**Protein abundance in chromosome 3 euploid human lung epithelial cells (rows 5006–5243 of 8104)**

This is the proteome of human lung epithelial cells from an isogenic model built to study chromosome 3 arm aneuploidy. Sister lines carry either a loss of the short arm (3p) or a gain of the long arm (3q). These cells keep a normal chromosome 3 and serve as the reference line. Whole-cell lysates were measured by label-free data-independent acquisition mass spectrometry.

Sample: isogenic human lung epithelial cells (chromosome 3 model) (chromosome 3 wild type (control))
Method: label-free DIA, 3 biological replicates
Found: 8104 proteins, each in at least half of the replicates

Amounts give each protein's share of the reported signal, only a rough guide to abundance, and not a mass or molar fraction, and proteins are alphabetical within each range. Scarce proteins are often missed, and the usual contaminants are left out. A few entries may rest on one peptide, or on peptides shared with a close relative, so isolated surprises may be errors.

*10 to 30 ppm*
A2ML1 (Alpha-2-macroglobulin-like protein 1) [A8K2U0]; ABCB10 (ATP-binding cassette sub-family B member 10, mitochondrial) [Q9NRK6]; ABL1 (Tyrosine-protein kinase ABL1) [P00519]; ACBD6 (Acyl-CoA-binding domain-containing protein 6) [Q9BR61]; AFG2B (ATPase family gene 2 protein homolog B) [Q9BVQ7]; AIFM2 (Ferroptosis suppressor protein 1) [Q9BRQ8]; AKAP9 (A-kinase anchor protein 9) [Q99996]; ANAPC2 (Anaphase-promoting complex subunit 2) [Q9UJX6]; ANAPC4 (Anaphase-promoting complex subunit 4) [Q9UJX5]; ANKRD29 (Ankyrin repeat domain-containing protein 29) [Q8N6D5]; ANO6 (Anoctamin-6) [Q4KMQ2].
AP4E1 (AP-4 complex subunit epsilon-1) [Q9UPM8]; AP5Z1 (AP-5 complex subunit zeta-1) [O43299]; ARB2A (Cotranscriptional regulator ARB2A) [Q8WUF8]; ARID2 (AT-rich interactive domain-containing protein 2) [Q68CP9]; ARRDC1 (Arrestin domain-containing protein 1) [Q8N5I2]; ATG101 (Autophagy-related protein 101) [Q9BSB4]; ATG2A (Autophagy-related protein 2 homolog A) [Q2TAZ0]; ATP13A3 (Polyamine-transporting ATPase 13A3) [Q9H7F0]; ATP2B2 (Plasma membrane calcium-transporting ATPase 2) [Q01814]; ATXN7L3B (Ataxin-7-like protein 3B) [Q96GX2]; BAG4 (BAG family molecular chaperone regulator 4) [O95429].
BAZ2A (Bromodomain adjacent to zinc finger domain protein 2A) [Q9UIF9]; BBX (HMG box transcription factor BBX) [Q8WY36]; BCAP29 (B-cell receptor-associated protein 29) [Q9UHQ4]; BIN1 (Myc box-dependent-interacting protein 1) [O00499]; BOD1 (Biorientation of chromosomes in cell division protein 1) [Q96IK1]; BOLA1 (BolA-like protein 1) [Q9Y3E2]; BORCS8 (BLOC-1-related complex subunit 8) [Q96FH0]; BPHL (Serine hydrolase BPHL) [Q86WA6]; CA12 (Carbonic anhydrase 12) [O43570]; CARNMT1 (Carnosine N-methyltransferase) [Q8N4J0]; CCDC88A (Girdin) [Q3V6T2].
CCNA2 (Cyclin-A2) [P20248]; CCNT1 (Cyclin-T1) [O60563]; CDYL (Chromodomain Y-like protein) [Q9Y232]; CEP41 (Centrosomal protein of 41 kDa) [Q9BYV8]; CHEK2 (Serine/threonine-protein kinase Chk2) [O96017]; CHMP6 (Charged multivesicular body protein 6) [Q96FZ7]; CIAO3 (Cytosolic iron-sulfur assembly component 3) [Q9H6Q4]; CISD3 (CDGSH iron-sulfur domain-containing protein 3, mitochondrial) [P0C7P0]; CLDND1 (Claudin domain-containing protein 1) [Q9NY35]; CLN8 (Protein CLN8) [Q9UBY8]; CNOT6 (CCR4-NOT transcription complex subunit 6) [Q9ULM6].
COG8 (Conserved oligomeric Golgi complex subunit 8) [Q96MW5]; COQ5 (2-methoxy-6-polyprenyl-1,4-benzoquinol methylase, mitochondrial) [Q5HYK3]; COX11 (Cytochrome c oxidase assembly protein COX11, mitochondrial) [Q9Y6N1]; CPTP (Ceramide-1-phosphate transfer protein) [Q5TA50]; CRLF3 (Cytokine receptor-like factor 3) [Q8IUI8]; CRTC1 (CREB-regulated transcription coactivator 1) [Q6UUV9]; CTDNEP1 (CTD nuclear envelope phosphatase 1) [O95476]; CTNNBIP1 (Beta-catenin-interacting protein 1) [Q9NSA3]; CXADR (Coxsackievirus and adenovirus receptor) [P78310]; DAB2IP (Disabled homolog 2-interacting protein) [Q5VWQ8]; DCAF8 (DDB1- and CUL4-associated factor 8) [Q5TAQ9].
DECR2 (Peroxisomal 2,4-dienoyl-CoA reductase [(3E)-enoyl-CoA-producing]) [Q9NUI1]; DFFB (DNA fragmentation factor subunit beta) [O76075]; DIAPH2 (Protein diaphanous homolog 2) [O60879]; DOLPP1 (Dolichyldiphosphatase 1) [Q86YN1]; DPY19L4 (Probable C-mannosyltransferase DPY19L4) [Q7Z388]; DSCC1 (Sister chromatid cohesion protein DCC1) [Q9BVC3]; DUSP11 (RNA/RNP complex-1-interacting phosphatase) [O75319]; DYRK1A (Dual specificity tyrosine-phosphorylation-regulated kinase 1A) [Q13627]; EAF1 (ELL-associated factor 1) [Q96JC9]; EFNB1 (Ephrin-B1) [P98172]; ELP6 (Elongator complex protein 6) [Q0PNE2].
EML5 (Echinoderm microtubule-associated protein-like 5) [Q05BV3]; EPC2 (Enhancer of polycomb homolog 2) [Q52LR7]; ERBB2 (Receptor tyrosine-protein kinase erbB-2) [P04626]; ERCC1 (DNA excision repair protein ERCC-1) [P07992]; FAM120C (Constitutive coactivator of PPAR-gamma-like protein 2) [Q9NX05]; FAS (Tumor necrosis factor receptor superfamily member 6) [P25445]; FCHO2 (F-BAR domain only protein 2) [Q0JRZ9]; FHIP2A (FHF complex subunit HOOK interacting protein 2A) [Q5W0V3]; FOCAD (Focadhesin) [Q5VW36]; FTL (Ferritin light chain) [P02792]; FZD6 (Frizzled-6) [O60353].
GCC1 (GRIP and coiled-coil domain-containing protein 1) [Q96CN9]; GEMIN8 (Gem-associated protein 8) [Q9NWZ8]; GHDC (GH3 domain-containing protein) [Q8N2G8]; GLTP (Glycolipid transfer protein) [Q9NZD2]; GMEB1 (Glucocorticoid modulatory element-binding protein 1) [Q9Y692]; GOLGA1 (Golgin subfamily A member 1) [Q92805]; GPN2 (GPN-loop GTPase 2) [Q9H9Y4]; HAUS6 (HAUS augmin-like complex subunit 6) [Q7Z4H7]; HAUS8 (HAUS augmin-like complex subunit 8) [Q9BT25]; HEATR5B (HEAT repeat-containing protein 5B) [Q9P2D3]; HOMER3 (Homer protein homolog 3) [Q9NSC5].
HSCB (Iron-sulfur cluster co-chaperone protein HscB) [Q8IWL3]; HTT (Huntingtin) [P42858]; IFI35 (Interferon-induced 35 kDa protein) [P80217]; IFIT2 (Interferon-induced protein with tetratricopeptide repeats 2) [P09913]; INTS15 (Integrator complex subunit 15) [Q96N11]; ISYNA1 (Inositol-3-phosphate synthase 1) [Q9NPH2]; ITGB6 (Integrin beta-6) [P18564]; ITSN2 (Intersectin-2) [Q9NZM3]; KANK2 (KN motif and ankyrin repeat domain-containing protein 2) [Q63ZY3]; KCT2 (Keratinocyte-associated transmembrane protein 2) [Q8NC54]; KDELR2 (ER lumen protein-retaining receptor 2) [P33947].
KIDINS220 (Kinase D-interacting substrate of 220 kDa) [Q9ULH0]; KIF21A (Kinesin-like protein KIF21A) [Q7Z4S6]; LMO7 (LIM domain only protein 7) [Q8WWI1]; LRIF1 (Ligand-dependent nuclear receptor-interacting factor 1) [Q5T3J3]; MAP2K6 (Dual specificity mitogen-activated protein kinase kinase 6) [P52564]; MED21 (Mediator of RNA polymerase II transcription subunit 21) [Q13503]; MED6 (Mediator of RNA polymerase II transcription subunit 6) [O75586]; MET (Hepatocyte growth factor receptor) [P08581]; METTL2A (tRNA N(3)-cytidine methyltransferase METTL2A) [Q96IZ6]; MEX3C (RNA-binding E3 ubiquitin-protein ligase MEX3C) [Q5U5Q3]; MFSD10 (Major facilitator superfamily domain-containing protein 10) [Q14728].
MGMT (Methylated-DNA--protein-cysteine methyltransferase) [P16455]; MIOS (GATOR2 complex protein MIOS) [Q9NXC5]; MMGT1 (ER membrane protein complex subunit 5) [Q8N4V1]; MPLKIP (M-phase-specific PLK1-interacting protein) [Q8TAP9]; MT-CO3 (Cytochrome c oxidase subunit 3) [P00414]; MTCL1 (Microtubule cross-linking factor 1) [Q9Y4B5]; MTCL2 (Microtubule cross-linking factor 2) [O94964]; MTM1 (Myotubularin) [Q13496]; MTMR9 (Myotubularin-related protein 9) [Q96QG7]; MYO5A (Unconventional myosin-Va) [Q9Y4I1]; NAB1 (NGFI-A-binding protein 1) [Q13506].
NCK2 (Cytoplasmic protein NCK2) [O43639]; NCOA7 (Nuclear receptor coactivator 7) [Q8NI08]; NCOR1 (Nuclear receptor corepressor 1) [O75376]; NECTIN2 (Nectin-2) [Q92692]; NEPRO (Nucleolus and neural progenitor protein) [Q6NW34]; NHEJ1 (Non-homologous end-joining factor 1) [Q9H9Q4]; NRGN (Neurogranin) [Q92686]; NSMCE1 (Non-structural maintenance of chromosomes element 1 homolog) [Q8WV22]; NSRP1 (Nuclear speckle splicing regulatory protein 1) [Q9H0G5]; NT5C3B (7-methylguanosine phosphate-specific 5'-nucleotidase) [Q969T7]; NUDT9 (ADP-ribose pyrophosphatase, mitochondrial) [Q9BW91].
NUP210 (Nuclear pore membrane glycoprotein 210) [Q8TEM1]; OCRL (Inositol polyphosphate 5-phosphatase OCRL) [Q01968]; OPA3 (Optic atrophy 3 protein) [Q9H6K4]; OPLAH (5-oxoprolinase) [O14841]; OSBPL2 (Oxysterol-binding protein-related protein 2) [Q9H1P3]; OSBPL5 (Oxysterol-binding protein-related protein 5) [Q9H0X9]; OTUD7B (OTU domain-containing protein 7B) [Q6GQQ9]; PARP2 (Poly [ADP-ribose] polymerase 2) [Q9UGN5]; PHKA2 (Phosphorylase b kinase regulatory subunit alpha, liver isoform) [P46019]; PIAS2 (E3 SUMO-protein ligase PIAS2) [O75928]; PIGO (GPI ethanolamine phosphate transferase 3, catalytic subunit) [Q8TEQ8].
PIP5K1A (Phosphatidylinositol 4-phosphate 5-kinase type-1 alpha) [Q99755]; PKP4 (Plakophilin-4) [Q99569]; PLCB4 (1-phosphatidylinositol 4,5-bisphosphate phosphodiesterase beta-4) [Q15147]; PLEKHA2 (Pleckstrin homology domain-containing family A member 2) [Q9HB19]; PNPLA8 (Calcium-independent phospholipase A2-gamma) [Q9NP80]; POGLUT1 (Protein O-glucosyltransferase 1) [Q8NBL1]; POGLUT3 (Protein O-glucosyltransferase 3) [Q7Z4H8]; POMGNT1 (Protein O-linked-mannose beta-1,2-N-acetylglucosaminyltransferase 1) [Q8WZA1]; PORCN (Protein-serine O-palmitoleoyltransferase porcupine) [Q9H237]; PPP1R9B (Neurabin-2) [Q96SB3]; PPP3R1 (Calcineurin subunit B type 1) [P63098].
PRPF39 (Pre-mRNA-processing factor 39) [Q86UA1]; PRUNE1 (Exopolyphosphatase PRUNE1) [Q86TP1]; PTPRE (Receptor-type tyrosine-protein phosphatase epsilon) [P23469]; RBM45 (RNA-binding protein 45) [Q8IUH3]; RHBDF2 (Inactive rhomboid protein 2) [Q6PJF5]; RMND5A (E3 ubiquitin-protein transferase RMND5A) [Q9H871]; RNF7 (RING-box protein 2) [Q9UBF6]; RRAGA (Ras-related GTP-binding protein A) [Q7L523]; RXRB (Retinoic acid receptor RXR-beta) [P28702]; SELENOM (Selenoprotein M) [Q8WWX9]; SETD7 (Histone-lysine N-methyltransferase SETD7) [Q8WTS6].
SGF29 (SAGA-associated factor 29) [Q96ES7]; SGK3 (Serine/threonine-protein kinase Sgk3) [Q96BR1]; SH2D3A (SH2 domain-containing protein 3A) [Q9BRG2]; SHOC2 (Leucine-rich repeat protein SHOC-2) [Q9UQ13]; SLC35A2 (UDP-galactose translocator) [P78381]; SLC35E1 (Solute carrier family 35 member E1) [Q96K37]; SLC43A3 (Equilibrative nucleobase transporter 1) [Q8NBI5]; SLC9A1 (Sodium/hydrogen exchanger 1) [P19634]; SMIM11 (Small integral membrane protein 11) [P58511]; SMIM20 (Small integral membrane protein 20) [Q8N5G0]; SNRNP27 (U4/U6.U5 small nuclear ribonucleoprotein 27 kDa protein) [Q8WVK2].
SPINT1 (Kunitz-type protease inhibitor 1) [O43278]; SSNA1 (Microtubule nucleation factor SSNA1) [O43805]; STAP2 (Signal-transducing adaptor protein 2) [Q9UGK3]; STAT5B (Signal transducer and activator of transcription 5B) [P51692]; STEAP3 (Metalloreductase STEAP3) [Q658P3]; STX10 (Syntaxin-10) [O60499]; STX18 (Syntaxin-18) [Q9P2W9]; TAF6L (TAF6-like RNA polymerase II p300/CBP-associated factor-associated factor 65 kDa subunit 6L) [Q9Y6J9]; TAOK2 (Serine/threonine-protein kinase TAO2) [Q9UL54]; TBC1D2B (TBC1 domain family member 2B) [Q9UPU7]; TCEAL3 (Transcription elongation factor A protein-like 3) [Q969E4].
TENT4B (Terminal nucleotidyltransferase 4B) [Q8NDF8]; TIMELESS (Protein timeless homolog) [Q9UNS1]; TMEM161A (Transmembrane protein 161A) [Q9NX61]; TMEM181 (Transmembrane protein 181) [Q9P2C4]; TMEM19 (Transmembrane protein 19) [Q96HH6]; TMEM201 (Transmembrane protein 201) [Q5SNT2]; TMEM230 (Transmembrane protein 230) [Q96A57]; TMEM245 (Transmembrane protein 245) [Q9H330]; TMEM263 (Transmembrane protein 263) [Q8WUH6]; TMEM51 (Transmembrane protein 51) [Q9NW97]; TMF1 (TATA element modulatory factor) [P82094].
TONSL (Tonsoku-like protein) [Q96HA7]; TOP3B (DNA topoisomerase 3-beta-1) [O95985]; TRAPPC2 (Trafficking protein particle complex subunit 2) [P0DI81]; TRAPPC9 (Trafficking protein particle complex subunit 9) [Q96Q05]; TSEN54 (tRNA-splicing endonuclease subunit Sen54) [Q7Z6J9]; TSPAN14 (Tetraspanin-14) [Q8NG11]; TSPAN31 (Tetraspanin-31) [Q12999]; TTC5 (Tetratricopeptide repeat protein 5) [Q8N0Z6]; TTC9C (Tetratricopeptide repeat protein 9C) [Q8N5M4]; TUBA3C [Q13748]; TUSC2 (Tumor suppressor candidate 2) [O75896].
TUSC3 (Dolichyl-diphosphooligosaccharide--protein glycosyltransferase subunit TUSC3) [Q13454]; TXNL4A (Thioredoxin-like protein 4A) [P83876]; TYW5 (tRNA wybutosine-synthesizing protein 5) [A2RUC4]; UBE2E1 (Ubiquitin-conjugating enzyme E2 E1) [P51965]; UBXN6 (UBX domain-containing protein 6) [Q9BZV1]; UNC93B1 (Protein unc-93 homolog B1) [Q9H1C4]; USP28 (Ubiquitin carboxyl-terminal hydrolase 28) [Q96RU2]; USP3 (Ubiquitin carboxyl-terminal hydrolase 3) [Q9Y6I4]; UXT (Protein UXT) [Q9UBK9]; VPS37A (Vacuolar protein sorting-associated protein 37A) [Q8NEZ2]; WDR37 (WD repeat-containing protein 37) [Q9Y2I8].
WDR48 (WD repeat-containing protein 48) [Q8TAF3]; WIPI2 (WD repeat domain phosphoinositide-interacting protein 2) [Q9Y4P8]; WIZ (Protein Wiz) [O95785]; ZBTB8OS (Protein archease) [Q8IWT0]; ZC3H8 (Zinc finger CCCH domain-containing protein 8) [Q8N5P1]; ZFAND1 (AN1-type zinc finger protein 1) [Q8TCF1]; ZFAND2B (AN1-type zinc finger protein 2B) [Q8WV99]; ZFC3H1 (Zinc finger C3H1 domain-containing protein) [O60293]; ZFP36L1 (mRNA decay activator protein ZFP36L1) [Q07352]; ZNF134 (Zinc finger protein 134) [P52741]; ZNF148 (Zinc finger protein 148) [Q9UQR1].
ZNF217 (Zinc finger protein 217) [O75362]; ZNF384 (Zinc finger protein 384) [Q8TF68]; ZNF385A (Zinc finger protein 385A) [Q96PM9]; ZNF687 (Zinc finger protein 687) [Q8N1G0]; ZNF800 (Zinc finger protein 800) [Q2TB10]; ZNHIT2 (Zinc finger HIT domain-containing protein 2) [Q9UHR6]; ZNRF2 (E3 ubiquitin-protein ligase ZNRF2) [Q8NHG8].